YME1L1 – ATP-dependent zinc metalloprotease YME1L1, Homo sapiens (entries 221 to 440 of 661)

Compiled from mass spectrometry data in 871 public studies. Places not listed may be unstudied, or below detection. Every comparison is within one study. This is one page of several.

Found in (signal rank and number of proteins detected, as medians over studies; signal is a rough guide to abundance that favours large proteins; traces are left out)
  COR-L24 cells: #2500 of 8500 (1 study)
  astrocytes: #1900 of 4800 (2 studies, 1300 to 2500)
  iPSC-derived cardiac cells: #2200 of 6800 (1 study)
  RPMI-8226 cells: #2100 of 6200 (2 studies, 1700 to 2500)
  Caco-2 cells (Homo sapiens with Severe acute respiratory syndrome coronavirus 2): #1900 of 5100 (4 studies, 1700 to 2200)
  PL-21 cells: #2100 of 5700 (1 study)
  LM3 cells: #2000 of 5300 (1 study)
  KG-1a cells: #2100 of 6000 (1 study)
  OMM2.3 cells: #1600 of 3300 (1 study)
  urothelial cells (Homo sapiens with BK polyomavirus): #2400 of 7500 (1 study)
  SUM159PT cells: #2000 of 5600 (4 studies, 1500 to 3000)
  HepG2 cells: #2200 of 6400 (18 studies, middle half 1700 to 2700)
  HT-29 cells: #2300 of 7100 (6 studies, 1300 to 3200)
  HFFF-TERT fibroblasts (Homo sapiens with Vaccinia virus): #2300 of 6900 (2 studies, 2200 to 2400)
  PSN1 cells: #2600 of 8900 (1 study)
  Merkel cell carcinoma xenograft tumor (Homo sapiens with Mus musculus): #2900 of 11000 (1 study)
  MNT-1 cells: #2100 of 5800 (2 studies, 1800 to 2400)
  urothelial cells: #2400 of 7500 (1 study)
  BeWo b30 cells: #1800 of 4000 (1 study)
  MM6 cells: #2200 of 5900 (1 study)
  NCI-H1975 cells: #2500 of 7900 (1 study)
  MDA-MB-435 cells: #1300 of 2000 (1 study)
  liver: #2000 of 5300 (5 studies, 1700 to 2700)
  A549 cells: #2300 of 6500 (23 studies, middle half 1700 to 2500)
  OCI-AML5 cells: #2200 of 5900 (1 study)
  ERα-CALUX cells: #1900 of 4700 (1 study)
  Mast97 cells: #2600 of 8700 (1 study)
  OE33 cells: #1900 of 4600 (2 studies, 1800 to 2100)
  SET-2 cells: #2200 of 5900 (1 study)
  iPS cells: #2400 of 7100 (2 studies, 2100 to 2700)
  BLM cells: #2500 of 7700 (1 study)
  H441 cells: #2500 of 7700 (2 studies, 2300 to 2700)
  U2OS cells: #2200 of 5900 (16 studies, middle half 1200 to 2500)
  OCI-AML2 cells: #2100 of 5200 (2 studies, 1800 to 2300)
  brain endothelial cells: #2600 of 8500 (1 study)
  glioma stem cells: #2400 of 7000 (3 studies, 1600 to 3000)
  low-grade serous ovarian carcinoma cell lines: #2100 of 5500 (1 study)
  Mono-Mac-6 cells: #2200 of 6000 (1 study)
  umbilical vein endothelial cells: #2100 of 5600 (2 studies, 1500 to 2800)
  KG-1 cells: #2200 of 6000 (1 study)
  aortic endothelial cells: #2700 of 8600 (1 study)
  tumor: #2300 of 6200 (1 study)
  Kasumi-1 cells: #2100 of 5200 (2 studies, 2000 to 2100)
  brain organoids (Homo sapiens with Oropouche virus): #2100 of 5200 (1 study)
  A549 cells (Homo sapiens with Human adenovirus C serotype 5): #2200 of 5600 (1 study)
  BT12 cells: #1400 of 2400 (1 study)
  cultured adipocytes: #2200 of 6000 (1 study)
  MV4-11 cells: #2300 of 6300 (6 studies, 1400 to 3200)
  HEL cells: #2100 of 5500 (1 study)
  U251 cells: #2400 of 6600 (2 studies, 2100 to 2700)
  HCCLM3 cells: #2200 of 5800 (1 study)
  MAST109 cells: #2700 of 8700 (1 study)
  MelJuSo cells: #2100 of 5000 (2 studies, 2000 to 2100)
  blastocyst: #2200 of 5800 (1 study)
  KM12C cells: #2400 of 6800 (1 study)
  HFFF-TERT fibroblasts: #2400 of 6900 (2 studies, 2300 to 2600)
  colorectal cancer organoids: #2300 of 6300 (2 studies, 1100 to 3500)
  Hs 578T cells: #2200 of 5600 (2 studies, 1400 to 3000)
  iPSC-derived astrocytes: #2400 of 6800 (4 studies, 2100 to 3100)
  OCI-AML3 cells: #2100 of 5200 (2 studies, 1900 to 2300)
  K029A cells: #2400 of 6600 (1 study)
  HT-1080 cells: #2100 of 5000 (5 studies, 950 to 2700)
  NCI-H838 cells: #1700 of 3100 (1 study)
  cancer-associated fibroblasts: #2400 of 6700 (2 studies, 960 to 3900)
  MOLM-13 cells: #2300 of 5800 (3 studies, 1800 to 2600)
  Ramos cells: #2200 of 5500 (4 studies, 1700 to 2900)
  A1847 cells: #2000 of 4400 (1 study)
  ML-2 cells: #2300 of 5800 (1 study)
  pluripotent stem cells: #2200 of 5600 (1 study)
  stem cell-derived islets: #2000 of 4700 (1 study)
  bile duct: #2000 of 4600 (1 study)
  Huh-7 Lunet cells: #1600 of 2700 (1 study)
  urothelial tumoroids: #1900 of 3800 (1 study)
  glioblastoma cells: #2400 of 6400 (5 studies, 1500 to 3700)
  RS4;11 cells: #2300 of 5800 (1 study)
  LPS141 cells: #2500 of 6600 (1 study)
  kidney endothelial cells: #2800 of 8500 (1 study)
  PC-3 cells: #2500 of 6600 (8 studies, middle half 2100 to 2600)
  lung endothelial cells: #2800 of 8500 (1 study)
  fibroblasts (Homo sapiens with Murine respirovirus): #2600 of 7300 (1 study)
  granulosa cells: #2100 of 4600 (3 studies, 1800 to 2400)
  KM12SM cells: #2500 of 6700 (1 study)
  WM239A cells: #2600 of 7200 (1 study)
  THP-1 macrophages (Homo sapiens with Vaccinia virus): #2600 of 7200 (1 study)
  Huh1 cells: #2400 of 5900 (2 studies, 2100 to 2600)
  TEX cells: #2500 of 6800 (1 study)
  HK-2 cells: #2100 of 4600 (2 studies, 1700 to 2500)
  Ewing sarcoma xenograft tumors (Homo sapiens with Mus musculus): #2300 of 5600 (1 study)
  92-1 cells: #1700 of 2900 (1 study)
  NCI-H2030 cells: #2300 of 5600 (2 studies, 2000 to 2700)
  NCH82 cells: #1600 of 2600 (1 study)
  DU145 cells: #2400 of 6200 (2 studies, 2300 to 2600)
  NB4 cells: #2200 of 4900 (2 studies, 2000 to 2400)
  SK-N-BE(2) cells (Homo sapiens with Human alphaherpesvirus 3): #2300 of 5600 (1 study)
  breast cell lines: #1500 of 2300 (1 study)
  kidney: #2500 of 6400 (1 study)
  ME-1 cells: #2400 of 5800 (1 study)
  neuroblastoma cells: #1900 of 3800 (1 study)
  SaOS-2 cells: #2600 of 7000 (1 study)
  EGI-1 cells: #2400 of 5800 (1 study)
  skeletal muscle myotubes: #1800 of 3300 (1 study)
  HFFF2 cells: #2600 of 6700 (1 study)
  EBC-1 cells: #2700 of 7100 (1 study)
  UPMM3 cells: #1800 of 3200 (1 study)
  HK-2 cells (Homo sapiens with Severe acute respiratory syndrome coronavirus 2): #2100 of 4300 (1 study)
  H4 cells: #2300 of 5100 (1 study)
  KCNR cells: #3000 of 8700 (1 study)
  AGS cells: #2300 of 5300 (3 studies, 2100 to 3300)
  SKM-1 cells: #2500 of 6000 (1 study)
  myotubes: #1900 of 3700 (2 studies, 1700 to 2200)
  hTERT-BJ-5ta fibroblasts: #1500 of 2300 (1 study)
  iPSC-derived cardiomyocytes: #2500 of 6200 (5 studies, 2000 to 3000)
  HCT-15 cells: #2500 of 5900 (2 studies, 460 to 4500)
  SK-BR-3 cells: #2400 of 5700 (2 studies, 1400 to 3400)
  blood outgrowth endothelial cells: #3000 of 8300 (1 study)
  mesangial cells: #2700 of 6800 (1 study)
  lung microvascular endothelial cells: #2200 of 4600 (1 study)
  IMR-32 cells: #1800 of 3200 (1 study)
  synovial membrane: #2700 of 7000 (1 study)
  DLD-1 cells: #2400 of 5600 (6 studies, 1800 to 3700)
  ARPE-19 cells: #2600 of 6600 (2 studies, 2100 to 3200)
  HFF-1 cells (Homo sapiens with Human betaherpesvirus 5): #2300 of 5100 (1 study)
  A431 cells: #2900 of 7900 (3 studies, 2900 to 3200)
  retinal pigment epithelium: #2800 of 7100 (1 study)
  451Lu cells: #2100 of 4000 (1 study)
  SK-N-BE(2) cells: #2600 of 6600 (2 studies, 2200 to 3100)
  bone marrow mesenchymal stromal cells: #2500 of 5800 (1 study)
  ovarian tumor: #3000 of 8100 (2 studies, 2100 to 3900)
  liver endothelial cells: #3000 of 8400 (1 study)
  iPSC-derived neurons: #2700 of 6900 (5 studies, 1700 to 3200)
  HD-MB03 cells: #2200 of 4300 (2 studies, 1400 to 2900)
  PANC-1 cells: #2800 of 7200 (4 studies, 1500 to 3700)
  temporal cortex: #2400 of 5300 (1 study)
  cardiac endothelial cells: #3100 of 8400 (1 study)
  left ventricle: #2600 of 6200 (3 studies)
  IMR-90 cells: #2900 of 7500 (1 study)
  coronary artery smooth muscle cells: #2100 of 4000 (1 study)
  BJ fibroblasts: #1700 of 2500 (1 study)
  GAMG cells: #2800 of 7000 (2 studies, 2700 to 2900)
  RT-112 cells: #1700 of 2600 (1 study)
  A2780 cells: #2900 of 7300 (3 studies, 1200 to 3300)
  iPSC-derived neuronal cells: #2900 of 7600 (1 study)
  PNT1A cells: #2500 of 5300 (1 study)
  UPMD2 cells: #1900 of 3200 (1 study)
  brain microvascular endothelial cells: #2400 of 5100 (4 studies, 2100 to 3100)
  OKF6/TERT1 cells: #2200 of 4100 (1 study)
  synovial fibroblasts: #2600 of 6000 (1 study)
  endothelial colony forming cells: #3100 of 8300 (1 study)
  MFM223 and MDA-MB-231 cells: #2800 of 6900 (1 study)
  LN-229 cells: #1800 of 2900 (1 study)
  BT40 cells: #2300 of 4600 (1 study)
  NCI-H1650 cells: #2000 of 3300 (1 study)
  HUVEC: #2800 of 6500 (5 studies, 2000 to 2900)
  SK-N-SH cells (Homo sapiens with Severe acute respiratory syndrome coronavirus 2): #2400 of 4600 (1 study)
  SK-MEL-239 cells: #2400 of 4700 (1 study)
  kidney tubulointerstitium: #2900 of 6800 (1 study)
  DAOY cells: #2700 of 5900 (2 studies, 2400 to 3000)
  THP-1 macrophages: #2600 of 5500 (6 studies, 2000 to 3500)
  monocyte-derived macrophages: #2700 of 5800 (5 studies, 300 to 3800)
  pheochromocytoma cells: #2100 of 3600 (1 study)
  AC16 cells: #2800 of 6500 (2 studies, 2300 to 3400)
  AML blasts: #2700 of 5800 (2 studies, 2200 to 3100)
  cerebral cortex: #2800 of 6100 (2 studies, 1700 to 3800)
  dermal fibroblasts: #2700 of 5800 (6 studies, 1500 to 3900)
  OVCAR-8 cells: #2800 of 6300 (2 studies, 2100 to 3500)
  liver sinusoidal endothelial cells: #2900 of 6800 (1 study)
  SK-OV-3 cells: #2500 of 4800 (3 studies, 1700 to 2700)
  HFF-1 cells: #3000 of 7200 (2 studies, 2400 to 3600)
  intrahepatic cholangiocarcinoma cell lines: #1800 of 2700 (1 study)
  keratinocytes: #2300 of 4300 (3 studies, 1400 to 2500)
  liver metastasis: #3000 of 7000 (1 study)
  iPSC-derived endothelial cells: #2900 of 6700 (1 study)
  HBEC3-KT cells: #2400 of 4600 (1 study)
  esophagus: #2500 of 4700 (2 studies, 1800 to 3200)
  SEM cells: #3300 of 8100 (1 study)
  iPSC-derived microglia: #3000 of 6700 (2 studies, 2800 to 3100)
  colon organoids: #3100 of 7500 (1 study)
  QH cells: #2200 of 3500 (1 study)
  bronchial epithelial cells: #2700 of 5500 (1 study)
  ChiPS4 cells: #2300 of 3900 (1 study)
  podocytes: #2000 of 2900 (1 study)
  bone marrow plasma cells: #2600 of 4900 (2 studies, 2500 to 2700)
  iPSC-derived astrocytes (Homo sapiens with JC polyomavirus): #3200 of 7600 (1 study)
  UPMM2 cells: #2000 of 3000 (1 study)
  RCC4 cells: #2900 of 6300 (1 study)
  CD4+ CAR-T cells: #2700 of 5100 (1 study)
  iPSC-derived cardiomyocyte differentiation culture: #2400 of 4400 (1 study)
  bronchial epithelial cells (Homo sapiens with Severe acute respiratory syndrome coronavirus 2): #2700 of 5400 (1 study)
  right atrium: #2700 of 5200 (2 studies, 2500 to 2900)
  adipocytes: #2300 of 3700 (2 studies, 1700 to 2900)
  lung adenocarcinoma cells: #3200 of 7100 (2 studies, 1600 to 4800)
  skin fibroblasts: #2500 of 4500 (5 studies, 2300 to 4200)
  bronchial epithelial cells (Homo sapiens with Severe acute respiratory syndrome-related coronavirus): #2800 of 5400 (1 study)
  dermal lymphatic endothelial cells: #2600 of 4600 (1 study)
  colorectal tumor: #3400 of 8000 (2 studies, 2200 to 4700)
  BxPC-3 cells: #2200 of 3400 (2 studies, 2200 to 2300)
  NBL-S cells: #2400 of 3900 (1 study)
  primary hepatocytes: #2800 of 5400 (2 studies, 2700 to 2900)
  placenta barrier model: #3200 of 7000 (1 study)
  AMO-1 cells: #2400 of 3900 (2 studies, 1700 to 3100)
  myocardium: #3000 of 6000 (1 study)
  HFFF-TERT fibroblasts (Homo sapiens with human cytomegalovirus): #2900 of 5800 (1 study)
  SCC13 cells: #2500 of 4400 (1 study)
  interventricular septum: #2900 of 5400 (1 study)
  VCaP cells: #3100 of 6300 (2 studies)
  BJ-5ta cells: #3100 of 6400 (1 study)
  peripheral blood leukemia cells: #2900 of 5600 (3 studies, 2800 to 3100)
  SK-N-SH cells: #2200 of 3300 (1 study)
  pancreatic stellate cells: #2500 of 4200 (1 study)
  HMy2.C1R cells: #3500 of 7700 (1 study)
  acute myeloid leukemia cells: #2600 of 4300 (1 study)
  skin tumor: #3200 of 6500 (1 study)
  HPNE cells: #2800 of 4900 (1 study)
  hepatic stellate cells: #3200 of 6400 (1 study)
  cardiac organoids: #3200 of 6600 (1 study)
  Huh7 xenograft tumor (Homo sapiens with Mus musculus): #2600 of 4400 (1 study)
  C3A cells: #2400 of 3400 (1 study)
  kidney tubules: #2800 of 5000 (1 study)
  cerebral organoids: #3100 of 6100 (6 studies, 2100 to 4500)
  SNU-387 cells: #3200 of 6300 (2 studies, 3000 to 3400)